# THO complex subunit 2 (Thoc2l), Rattus norvegicus

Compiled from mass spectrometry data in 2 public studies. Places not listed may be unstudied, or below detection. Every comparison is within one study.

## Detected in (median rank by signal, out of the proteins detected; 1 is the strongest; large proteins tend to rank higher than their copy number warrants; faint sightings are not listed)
bone marrow mesenchymal stromal cells; #3100 of 7300 (1 study)
INS-1E cells; #5400 of 10000 (1 study)

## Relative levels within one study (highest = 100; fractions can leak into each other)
fractions of INS-1E cells: membranes 100, nucleus 42, whole 31

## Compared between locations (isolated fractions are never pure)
Rattus norvegicus INS-1E cells; membrane fraction vs total lysate: 2.6× higher (n=3)